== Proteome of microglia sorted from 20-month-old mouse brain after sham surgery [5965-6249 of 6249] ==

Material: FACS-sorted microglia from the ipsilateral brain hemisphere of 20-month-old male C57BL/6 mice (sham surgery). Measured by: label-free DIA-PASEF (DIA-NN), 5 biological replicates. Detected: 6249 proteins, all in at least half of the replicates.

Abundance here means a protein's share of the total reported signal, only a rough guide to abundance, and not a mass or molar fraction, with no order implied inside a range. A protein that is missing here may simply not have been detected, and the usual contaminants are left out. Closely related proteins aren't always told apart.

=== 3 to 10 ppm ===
Abcb8; Abi2; Abl2; Actr3b; Adck1; Adhfe1; Agap3; Agpat4.
Ankrd13d; Ankrd26; Ankrd27; Ap4b1; Apbb2; Apoa1; Arl6; Armc6.
Asb6; Ascc3; Asns; Atf3; Atg2b; Atl1; Atr; Bmal1.
Bri3bp; Bsn; C2cd2l; Cadps; Cbs; Ccdc32; Cdc37l1; Cdh13.
Cdh2; Cdh23; Cep164; Cep20; Chd1l; Ckm; Cmbl; Cmss1.
Cntfr; Col1a2; Coro2b; Cox16; Csnk1g2/Csnk1g3; Ctnna2; Cyb5r2; Cyb5r4.
Dcaf11; Dis3l; Dlg3; Dmac2; Dop1b; Dvl2; Dynlrb2; Edem2.
Egr1; Ehhadh; Eif1a; Eif2ak3; Eif2ak4; Eif2d; Elane; Enpep.
Eps8l1; Eri1; Fam120b; Fam219a; Fgb; Fgfr1op2; Fkbpl; Fmo1.
Fn3k; Fv4; Galnt16; Gcat; Gcnt1; Gemin8; Ggcx; Gjc2.
Glcci1; Gnpat; Gon4l; Gprasp1; Grm1; Grpel2; H2-DMb1; Haus3.
Haus5; Haus7; Hip1; Hip1r; Hsf1; Iap; Ift25; Il1a.
Il1rap; Inf2; Inpp4a; Iqsec1; Irs1; Itgb1bp1; Itgb8; Kbtbd8.
Klf12; L1cam; L3hypdh; Lbh; Lcn2; Leng1; Lgi1; Lias.
Limd1; Lin37; Lysmd1; Map2k3; Mbip; Mctp1; Med31; Mettl5.
Mex3c/Mex3b; Micall1; Mkln1; Mpv17; Mrpl10; Mrps18b; Mrps24; Mrps34.
Mrps5; Mtnd1; Mtrf1l; Mttp; Mvk; Myo1d; Myom1; Nemp2.
Nf2; Nhej1; Nova2; Nudt8; Ogfod3; Osbpl3; Pacsin3; Pam.
Pan2; Parp4; Pcgf6; Phactr4; Phf20; Phf24; Phldb1; Phyhip.
Pign; Pir; Pms1; Ppm1e; Ppm1m; Prkch; Prkci; Prmt3.
Prrc2b; Ptar1; Ptgfrn; Pusl1; Rab34; Rabepk; Rad54l2; Rai14.
Rapgef5; Rc3h1; Rdh13; Rfxank; Rlf; Rnf169; Rnf170; Rpl22l1.
Rtn4ip1; Rtp4; Rubcnl; Rybp; Ryr2; Sdr39u1; Sepsecs; Sergef.
Serpina1a/Serpina1c; Serpina3n; Serpinb13; Shpk; Sik2; Sik3; Skic2; Skil.
Slc12a7; Slc1a4; Slc23a2; Slc25a35; Slc30a1; Slc39a11; Slc41a3; Slc9a7.
Slc9a8; Snx10; Snx24; Snx7; Sorcs2; Speg; Sphk2; Spire1.
Srd5a3; Stat5a; Stk17b; Stk38l; Synm; Taf1; Taf5l; Taok1.
Taok2; Tarbp2; Tasor2; Tbc1d1; Tbc1d4; Tbp/Tbpl2; Tefm; Tent5a.
Tmem129; Tmem143; Tmem222; Tnip2; Tnk2; Tns2; Trim41; Trip4.
Trmu; Tspan14; Tubgcp4; Tut4; Txndc15; Tyw5; Ube2l6; Uqcc6.
Urb1; Usp34; Usp35; Wasf3; Xpo5; Yif1b; Zbtb11; Zbtb17.
Zc3h10; Zcrb1; Zfp407; Zfp839; Znf146; Znf32; Znf513; Znf609.
Znf639; Zswim8.

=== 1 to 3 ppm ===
Aff1; Ankmy2; Cfap410; Dmd; Dmtf1; Fuom; Gan; Gpcpd1.
Hus1; Kifc3; Maged1; Mgrn1; Mrpl2; Mtnd5; Notch1; Ociad2.
Ocrl; Pmm1; Ptprs; Mitochondrial protein C2orf69 homolog (Q9D9H8); Rex1bd; Siglec12; Snrk; Tbc1d14.
Tfap4; Tomm40l; Zkscan1.